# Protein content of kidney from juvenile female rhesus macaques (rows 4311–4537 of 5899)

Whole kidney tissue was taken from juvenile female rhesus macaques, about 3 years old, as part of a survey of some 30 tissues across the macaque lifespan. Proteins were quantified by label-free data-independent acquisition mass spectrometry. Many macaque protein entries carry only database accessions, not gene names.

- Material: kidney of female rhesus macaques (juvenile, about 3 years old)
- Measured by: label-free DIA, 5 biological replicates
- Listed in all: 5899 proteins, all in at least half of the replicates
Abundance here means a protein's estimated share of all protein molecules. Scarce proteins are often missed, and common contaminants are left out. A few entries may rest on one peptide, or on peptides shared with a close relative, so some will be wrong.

rank,id,protein_name,amount (ppm)
4311,CRYZL1,Quinone oxidoreductase-like protein 1,5.5
4312,A0A1D5QN08,,5.5
4313,USP15,Ubiquitin carboxyl-terminal hydrolase,5.5
4314,A0A1D5RDI2,,5.5
4315,TSPAN1,Tetraspanin,5.5
4316,FPGT,Fucose-1-phosphate guanylyltransferase isoform 1,5.5
4317,EGK_12111,Phosphoinositide 3-kinase regulatory subunit 4,5.5
4318,UBXN4,UBX domain-containing protein 4,5.5
4319,NRCAM,Neuronal cell adhesion molecule,5.5
4320,F6VDM0,,5.5
4321,EGK_09052,Cytosolic endo-beta-N-acetylglucosaminidase,5.5
4322,PNISR,PNN interacting serine and arginine rich protein,5.5
4323,NAT2,arylamine N-acetyltransferase,5.5
4324,EGK_20166,Uroporphyrinogen-III synthase,5.5
4325,ALG3,"Dol-P-Man:Man(5)GlcNAc(2)-PP-Dol alpha-1,3-mannosyltransferase",5.5
4326,DMXL2,Dmx like 2,5.5
4327,CHERP,Calcium homeostasis endoplasmic reticulum protein,5.5
4328,EGK_10443,Protein SCD6-like protein,5.5
4329,MRPL42,Large ribosomal subunit protein mL42,5.5
4330,SHANK2,SH3 and multiple ankyrin repeat domains 2,5.5
4331,YLPM1,YLP motif-containing protein 1,5.5
4332,SIPA1L1,Signal induced proliferation associated 1 like 1,5.5
4333,A0A1D5Q3I6,,5.5
4334,TAF9B,TATA-box binding protein associated factor 9b,5.5
4335,IDNK,Gluconokinase,5.4
4336,F6QES9,,5.4
4337,ALOX5AP,Arachidonate 5-lipoxygenase-activating protein,5.4
4338,ATRN,Attractin,5.4
4339,AMDHD1,Probable imidazolonepropionase,5.4
4340,HIP1R,Huntingtin-interacting protein 1-related protein,5.4
4341,AFG1L,AFG1-like ATPase,5.4
4342,EGK_16133,ATP-binding cassette sub-family E member 1,5.4
4343,GRK2,G protein-coupled receptor kinase,5.4
4344,SRPRA,Signal recognition particle receptor subunit alpha,5.4
4345,CEP104,Centrosomal protein of 104 kDa,5.4
4346,SH3D21,SH3 domain containing 21,5.4
4347,NOA1,Nitric oxide associated 1,5.4
4348,ACP3,acid phosphatase,5.4
4349,MANBA,Beta-mannosidase,5.4
4350,TMX3,Protein disulfide-isomerase TMX3,5.4
4351,A0A1D5QZU9,,5.4
4352,HEATR5B,HEAT repeat-containing protein 5B,5.4
4353,AHCTF1,AT-hook containing transcription factor 1,5.4
4354,A0A1D5R1J4,,5.4
4355,ALPL,Alkaline phosphatase,5.4
4356,A0A1D5Q6B5,,5.4
4357,HECW1,HECT-type E3 ubiquitin transferase,5.4
4358,A0A1D5QQI5,,5.4
4359,ACOT7,palmitoyl-CoA hydrolase,5.4
4360,FAM98C,Family with sequence similarity 98 member C,5.4
4361,DPH5,diphthine methyl ester synthase,5.4
4362,MTFR1,Mitochondrial fission regulator,5.4
4363,EGK_06231,182 kDa tankyrase-1-binding protein,5.4
4364,PRKCZ,Protein kinase C,5.4
4365,MTMR6,Myotubularin related protein 6,5.4
4366,PI4KA,Phosphatidylinositol 4-kinase alpha,5.4
4367,EGK_13950,ELK domain-containing protein,5.4
4368,YME1L1,ATP-dependent zinc metalloprotease YME1L1,5.3
4369,RBM15B,Putative RNA-binding protein 15B,5.3
4370,PWP1,Periodic tryptophan protein 1 homolog,5.3
4371,PAFAH1B2,Platelet-activating factor acetylhydrolase IB subunit alpha2,5.3
4372,YAP1,Yes1 associated transcriptional regulator,5.3
4373,LAMC3,Laminin subunit gamma-3,5.3
4374,HYKK,Hydroxylysine kinase,5.3
4375,MTFR1L,Mitochondrial fission regulator,5.3
4376,CRTAP,Cartilage-associated protein,5.3
4377,GIPC1,GIPC PDZ domain containing family member 1,5.3
4378,F6RVB4,,5.3
4379,A0A1D5QFZ0,,5.3
4380,PDSS1,All trans-polyprenyl-diphosphate synthase PDSS1,5.3
4381,F7C878,,5.3
4382,CLPTM1L,Lipid scramblase CLPTM1L,5.3
4383,A0A1D5QBM6,,5.3
4384,UNC119B,Protein unc-119 homolog B,5.3
4385,EGK_11716,FYVE and coiled-coil domain-containing protein 1,5.3
4386,SMARCC1,"SWI/SNF related, matrix associated, actin dependent regulator of chromatin subfamily c member 1",5.3
4387,BAD,BCL2 associated agonist of cell death,5.3
4388,CSTF3,Cleavage stimulation factor subunit 3,5.3
4389,A0A1D5Q8U3,,5.3
4390,RHBG,Ammonium transporter Rh type B,5.3
4391,F7BNM4,,5.3
4392,FBLIM1,Filamin-binding LIM protein 1,5.3
4393,GOLGA5,Golgin subfamily A member 5,5.3
4394,F7HKR1,,5.3
4395,TP53RK,non-specific serine/threonine protein kinase,5.3
4396,TRIM22,Tripartite motif-containing protein 5,5.3
4397,B3GLCT,"Beta-1,3-glucosyltransferase",5.3
4398,EGK_12841,Casein kinase II subunit alpha,5.3
4399,CAMP,Cathelicidin antimicrobial peptide,5.3
4400,TBC1D8B,TBC1 domain family member 8B,5.3
4401,RDH5,Biogenesis of lysosome-related organelles complex 1 subunit 1,5.3
4402,EGK_02841,Ig-like domain-containing protein,5.3
4403,F7FP28,,5.3
4404,ZC3H11A,Zinc finger CCCH domain-containing protein 11A,5.3
4405,A0A1D5R4N2,,5.3
4406,F12,Coagulation factor XII,5.2
4407,HSPB8,Heat shock protein beta-8,5.2
4408,NF2,Merlin,5.2
4409,GBP1,Interferon-induced guanylate-binding protein 1,5.2
4410,A0A1D5QW16,,5.2
4411,SLC5A11,Sodium/myo-inositol cotransporter 2,5.2
4412,IVNS1ABP,Influenza virus NS1A binding protein,5.2
4413,PSMB9,Proteasome subunit beta,5.2
4414,TBCEL,Tubulin-specific chaperone cofactor E-like protein,5.2
4415,XPOT,Exportin-T,5.2
4416,A0A1D5QIS4,,5.2
4417,EGK_16567,Microtubule-associated protein 1B,5.2
4418,A0A1D5RIC7,,5.2
4419,MYO5B,Unconventional myosin-Vb,5.2
4420,CIAO2B,Cytosolic iron-sulfur assembly component 2B,5.2
4421,A0A1D5RE15,,5.2
4422,LOC717842,Protein misato homolog 1,5.2
4423,RFC3,Replication factor C subunit 3,5.2
4424,MAN2B2,Alpha-mannosidase,5.2
4425,MRPS6,Small ribosomal subunit protein bS6m,5.2
4426,ARIH1,E3 ubiquitin-protein ligase ARIH1,5.2
4427,MSH6,DNA mismatch repair protein,5.2
4428,FRG1,Protein FRG1,5.2
4429,EGK_11654,Transmembrane prolyl 4-hydroxylase,5.2
4430,KANK3,KN motif and ankyrin repeat domains 3,5.2
4431,EFNB1,Ephrin-B1,5.2
4432,JAK1,Tyrosine-protein kinase,5.2
4433,MAGI1,"Membrane-associated guanylate kinase, WW and PDZ domain-containing protein 1",5.2
4434,ARAP1,"Arf-GAP with Rho-GAP domain, ANK repeat and PH domain-containing protein 1",5.2
4435,AP5M1,AP-5 complex subunit mu-1,5.1
4436,A0A1D5QV17,,5.1
4437,PAAF1,Proteasomal ATPase associated factor 1,5.1
4438,EXOC3L4,Exocyst complex component 3-like protein 4,5.1
4439,ANKRD13A,Ankyrin repeat domain-containing protein 13A,5.1
4440,DNAJC10,DnaJ homolog subfamily C member 10,5.1
4441,PRPSAP1,Phosphoribosyl pyrophosphate synthase-associated protein 1,5.1
4442,EGK_06850,Guanylate cyclase soluble subunit alpha-2,5.1
4443,KIF3B,Kinesin-like protein,5.1
4444,MEAK7,MTOR-associated protein MEAK7,5.1
4445,MRPS15,Small ribosomal subunit protein uS15m,5.1
4446,RCL1,RNA 3'-terminal phosphate cyclase-like protein,5.1
4447,PTS,6-pyruvoyl tetrahydrobiopterin synthase,5.1
4448,G7MSK1,,5.1
4449,MBLAC1,Metallo-beta-lactamase domain-containing protein 1,5.1
4450,PNPLA6,lysophospholipase,5.1
4451,A0A1D5RJM0,,5.1
4452,UBXN7,UBX domain-containing protein 7,5.1
4453,C1H1orf50,Chromosome 1 C1orf50 homolog,5.1
4454,PELP1,"Proline, glutamate and leucine rich protein 1",5.1
4455,RPTOR,Regulatory-associated protein of mTOR,5.1
4456,A0A1D5QTU2,,5.1
4457,FOCAD,Focadhesin,5.1
4458,F6Y6B5,,5.1
4459,HKDC1,hexokinase,5.1
4460,H6PD,Hexose-6-phosphate dehydrogenase/glucose 1-dehydrogenase,5.1
4461,F7GYD1,,5.1
4462,USP39,Ubiquitin carboxyl-terminal hydrolase 39,5.1
4463,A0A1D5RC33,,5.1
4464,DNAJC5,DnaJ homolog subfamily C member 5,5.1
4465,SMDT1,"Essential MCU regulator, mitochondrial",5
4466,NOP2,Nucleolar protein 1,5
4467,G7MGH8,,5
4468,A0A1D5R698,,5
4469,STAT6,Signal transducer and activator of transcription,5
4470,EGK_03921,Rab-3A-interacting protein,5
4471,A0A1D5RL12,,5
4472,A0A1D5Q3J7,,5
4473,FGD4,"FYVE, RhoGEF and PH domain containing 4",5
4474,EGK_21521,Charged multivesicular body protein 7,5
4475,EGK_04242,Serine/threonine-protein kinase TAO3,5
4476,SCFD2,Sec1 family domain containing 2,5
4477,F7H529,,5
4478,A0A1D5QU54,,5
4479,SLC4A1AP,Solute carrier family 4 member 1 adaptor protein,5
4480,RHPN2,Rhophilin-2,5
4481,VAC14,Protein VAC14 homolog,5
4482,EGK_19361,Protein HGH1 homolog,5
4483,STK3,Serine/threonine-protein kinase 3,5
4484,F7F4P7,,5
4485,VPS39,VPS39 subunit of HOPS complex,5
4486,ELMO3,Engulfment and cell motility 3,5
4487,F7AA67,,5
4488,CRADD,Death domain-containing protein CRADD,5
4489,EFHD2,EF-hand domain family member D2,5
4490,PPIE,Peptidyl-prolyl cis-trans isomerase E,5
4491,ADO,2-aminoethanethiol dioxygenase,5
4492,RAC2,small monomeric GTPase,5
4493,XPO5,Exportin-5,5
4494,SLCO2A1,Solute carrier organic anion transporter family member,5
4495,SFT2D2,Vesicle transport protein,4.9
4496,EGK_12814,Copine-2,4.9
4497,GUCY1A1,Guanylate cyclase soluble subunit alpha-1,4.9
4498,EPM2A,"EPM2A glucan phosphatase, laforin",4.9
4499,MAN1A1,"alpha-1,2-Mannosidase",4.9
4500,NELFA,Negative elongation factor A,4.9
4501,UBQLN4,Ubiquilin-4,4.9
4502,PUS1,Pseudouridylate synthase 1 homolog,4.9
4503,ATXN10,Ataxin-10,4.9
4504,FIBP,FGF1 intracellular binding protein,4.9
4505,WFS1,Wolframin,4.9
4506,GK5,Glycerol kinase 5,4.9
4507,TEP1,Telomerase protein component 1,4.9
4508,A0A1D5Q5X1,,4.9
4509,FRK,Tyrosine-protein kinase,4.9
4510,CPSF2,Cleavage and polyadenylation specificity factor subunit 2,4.9
4511,A0A1D5QM15,,4.9
4512,QSOX2,Sulfhydryl oxidase,4.9
4513,EXOSC7,Exosome component 7,4.9
4514,HYCC1,Hyccin PI4KA lipid kinase complex subunit 1,4.9
4515,A0A1D5RGN3,,4.9
4516,AKT1,RAC-alpha serine/threonine-protein kinase,4.9
4517,F7H7B1,,4.9
4518,KIDINS220,Kinase D interacting substrate 220,4.9
4519,XPO4,Exportin-4,4.9
4520,EGK_10470,Lipolysis-stimulated lipoprotein receptor,4.9
4521,TXNDC9,Thioredoxin domain-containing protein 9,4.9
4522,SIN3A,Paired amphipathic helix protein Sin3a,4.9
4523,F7G7E9,,4.9
4524,TBC1D9B,TBC1 domain family member 9B,4.9
4525,MPO,Myeloperoxidase,4.9
4526,FRMD8,FERM domain-containing protein 8,4.9
4527,AQR,RNA helicase aquarius,4.9
4528,PSMB8,Proteasome subunit beta,4.9
4529,ZNF638,Zinc finger protein 638,4.9
4530,DDX41,Probable ATP-dependent RNA helicase DDX41,4.9
4531,A0A1D5R7I1,,4.9
4532,EGK_07614,Ubiquitin-conjugating enzyme E2 R2,4.9
4533,HDDC3,"Guanosine-3',5'-bis(diphosphate) 3'-pyrophosphohydrolase MESH1",4.9
4534,A0A1D5Q9I3,,4.9
4535,F6WRT6,,4.9
4536,TTC1,Tetratricopeptide repeat protein 1,4.9
4537,HMGCS1,Hydroxymethylglutaryl-CoA synthase,4.9